== RGMA, Repulsive guidance molecule A, Homo sapiens [Q96B86] ==

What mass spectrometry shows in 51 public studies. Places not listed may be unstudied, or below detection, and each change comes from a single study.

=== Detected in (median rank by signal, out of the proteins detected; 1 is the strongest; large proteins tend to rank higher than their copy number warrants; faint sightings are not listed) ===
  cerebrospinal fluid [rank 360 of 900 (20 studies, middle half 340 to 420)]
  cortical organoids [rank 2300 of 5500 (2 studies, 2100 to 2500)]
  iPSC-derived neurons [rank 2900 of 7600 (2 studies, 2200 to 3600)]
  cerebral cortex [rank 2600 of 6100 (2 studies, 2400 to 2800)]
  hippocampal graft (Homo sapiens with Mus musculus) [rank 3100 of 7600 (1 study)]
  medulloblastoma [rank 3400 of 8200 (1 study)]
  medulloblastoma tumor [rank 3400 of 8300 (1 study)]
  temporal cortex [rank 2700 of 4300 (1 study)]
  iPSC-derived neural cells [rank 3900 of 8300 (1 study)]
  prefrontal cortex [rank 4200 of 8500 (1 study)]
  iPSC-derived cortical neurons [rank 3600 of 5500 (2 studies, 3100 to 4100)]
  iPSC-derived astrocytes (Homo sapiens with JC polyomavirus) [rank 4400 of 7600 (1 study)]
  cerebral organoids [rank 4600 of 7200 (4 studies, 3700 to 4900)]
  induced neurons [rank 5300 of 8700 (2 studies, 4100 to 6500)]

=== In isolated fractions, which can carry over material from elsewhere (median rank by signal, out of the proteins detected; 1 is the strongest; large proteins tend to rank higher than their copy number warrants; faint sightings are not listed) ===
  cerebrospinal fluid, bead-enriched fraction [rank 260 of 1500 (1 study)]
  REH cells, cell surface [rank 470 of 2300 (1 study)]
  iPSC-derived astrocytes, culture medium [rank 940 of 3100 (1 study)]

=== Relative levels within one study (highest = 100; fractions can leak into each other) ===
  HCC1569 cells 100, HCC70 cells 23, HCC1937 cells 21, HCC1187 cells 17, down to LCC2 cells 12
  REH cells cell surface 100, RS4;11 cells cell surface 18
  COG-LL-394h cells 100, RCH-ACV cells 93, MHH-CALL-4 cells 92, COG-LL-355h cells 60, down to NALM-16 cells 3

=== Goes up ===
  human cerebral organoids derived from stem cells | day 43 vs day 0 of differentiation | 1.8× (n=4)
  human cerebral organoids derived from stem cells | day 70 vs day 0 of differentiation | 2.1× (n=4)
  human cerebral organoids derived from stem cells | day 120 vs day 0 of differentiation | 2.1× (n=4)
  10-week cortical organoids differentiated from human induced pluripotent stem cells vs human induced pluripotent stem cells (UCLiOO017-A-1 line) | cortical organoids (IDMA medium) vs undifferentiated iPSCs | quantified only in IDMA organoid (n=3)
  10-week cortical organoids differentiated from human induced pluripotent stem cells vs human induced pluripotent stem cells (UCLiOO017-A-1 line) | cortical organoids (BrainPhys medium) vs undifferentiated iPSCs | quantified only in BrainPhys organoid (n=3)
  human neural stem cells differentiated in culture for 14 days vs human neural stem cells in culture | 14 days of differentiation (PBS) vs undifferentiated | 1.9× (n=3)
  human hiPSC-derived Ngn2-induced neurons vs human hiPSCs | Ngn2-induced neurons (18 days) vs hiPSCs | 7× (n=2)
  human iPSC-derived cells carrying doxycycline-inducible NGN2, cultured feeder-free | day 7 of neuronal induction vs undifferentiated iPSCs | quantified only in Day 7 neurons (n=3)
  human iPSC-derived cells carrying doxycycline-inducible NGN2, cultured feeder-free | day 14 of neuronal induction vs undifferentiated iPSCs | quantified only in Day 14 neurons (n=3)
  human ReNcell neural stem cells differentiated into neurons | day 3 vs day 0 of neuronal induction, 2D culture | 3.7× (n=2)
  human ReNcell neural stem cells differentiated into neurons | day 8 vs day 0 of neuronal induction, 2D culture | 6.6× (n=2)
  human ReNcell neural stem cells differentiated into neurons | day 18 vs day 0 of neuronal induction, 2D culture | 5× (n=2)
  human ReNcell neural stem cells differentiated into neurons | day 3 vs day 0 of neuronal induction, 3D culture | 3.8× (n=2); this study has 2 more such comparisons
  laser-microdissected grey matter of temporal cortex from human post-mortem brain | semantic dementia vs non-demented controls | 2× (n=22)
  urine of people in living kidney transplantation | recipients 4 weeks after transplantation vs donors before transplantation | 2.5× (n=23)

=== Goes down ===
  high-abundance-protein-depleted serum from adult humans | COVID-19 patients vs healthy controls | 1.5× (n=7)
  cerebrospinal fluid from human donors | 0.1% blood spike-in vs no blood | 2.9× (n=4)
  cerebrospinal fluid from human donors | 1% blood spike-in vs no blood | 6× (n=4)

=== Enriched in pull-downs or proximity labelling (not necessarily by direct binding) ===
  human cerebrospinal fluid peptides in the flow-through of mixed-mode anion exchange glycopeptide enrichment | nanoparticle set B enrichment vs no nanoparticles | 5.7× (n=2)

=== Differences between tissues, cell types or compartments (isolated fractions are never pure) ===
  Homo sapiens cerebrospinal fluid | extracellular vesicles vs input CSF | 2.8× lower (n=2, technical repeats)
  Homo sapiens cell surface | RS4;11 B-ALL cells vs EBV B lymphoblastoid cells | quantified only in RS4;11 (n=3)